**MVP, Major vault protein in Sus scrofa**

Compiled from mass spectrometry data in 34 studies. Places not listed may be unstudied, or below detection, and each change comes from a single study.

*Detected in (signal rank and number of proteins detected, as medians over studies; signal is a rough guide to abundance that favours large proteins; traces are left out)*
  oocytes — rank 3 of 1700 (1 study)
  pituitary gland — rank 130 of 6400 (1 study)
  proximal colon — rank 130 of 3500 (1 study)
  peripheral blood mononuclear cells — rank 130 of 2800 (1 study)
  endometrium — rank 180 of 5100 (1 study)
  distal colon — rank 170 of 3200 (1 study)
  cecum — rank 220 of 3500 (1 study)
  jejunum — rank 220 of 3500 (1 study)
  stomach pylorus — rank 210 of 3000 (1 study)
  ileum — rank 240 of 3300 (1 study)
  bladder urothelium — rank 97 of 490 (1 study)
  anterior pituitary cells — rank 360 of 6400 (1 study)
  duodenum — rank 280 of 3500 (1 study)
  IPEC-J2 cells — rank 210 of 2000 (1 study)
  left ventricle — rank 340 of 5000 (1 study)
  lung — rank 350 of 4200 (2 studies, 330 to 360)
  left atrium — rank 400 of 5200 (1 study)
  jejunum — rank 240 of 1300 (1 study)
  pancreatic ductal organoids — rank 610 of 8300 (1 study)
  right ventricle — rank 500 of 5000 (1 study)
  stomach fundus — rank 350 of 2400 (1 study)
  IPEC-J2 cells (Sus scrofa with Salmonella enterica) — rank 320 of 2100 (1 study)
  pancreas — rank 590 of 6500 (2 studies, 440 to 750)
  right atrium — rank 550 of 5200 (1 study)
  lung lower lobe — rank 440 of 3200 (1 study)
  lung upper lobe — rank 420 of 2900 (1 study)
  airway leukocytes — rank 390 of 2400 (1 study)
  jejunum (Sus scrofa domesticus with Porcine epidemic diarrhea virus) — rank 280 of 1300 (1 study)
  lung — rank 420 of 2800 (2 studies, 120 to 710)
  kidney — rank 490 of 3300 (1 study)
  granulosa cells — rank 520 of 3700 (2 studies, 310 to 730)
  heart — rank 410 of 1400 (1 study)
  artery — rank 580 of 2100 (1 study)
  heart — rank 820 of 2400 (1 study)
  breast — rank 830 of 2200 (1 study)
  fermented sausage (Sus scrofa with Lactococcus lactis) — rank 810 of 1900 (1 study)
  liver — rank 1300 of 3700 (2 studies, 1200 to 1300)
  heart left ventricle — rank 1300 of 3500 (1 study)
  glomerulus — rank 780 of 1400 (1 study)
  caudate nucleus — rank 1500 of 5100 (1 study)
  skeletal muscle — rank 1400 of 3000 (1 study)
  cerebral cortex — rank 1700 of 4600 (1 study)
  longissimus dorsi muscle — rank 2100 of 5100 (1 study)

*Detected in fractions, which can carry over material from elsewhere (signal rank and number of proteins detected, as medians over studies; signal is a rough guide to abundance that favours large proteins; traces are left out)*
  liver, microsomes — rank 210 of 1600 (1 study)
  small intestine, extracellular matrix — rank 210 of 700 (1 study)

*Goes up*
  skeletal muscle (tibialis cranialis) of 3.5-month-old pigs | Duchenne muscular dystrophy model (DMD exon 52 deletion) vs wild type | 7.9-fold (n=3)

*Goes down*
  longissimus dorsi muscle of small-body Lijiang pigs | 6 months vs 0 months old, small-body Lijiang pigs | 1.7-fold (n=3)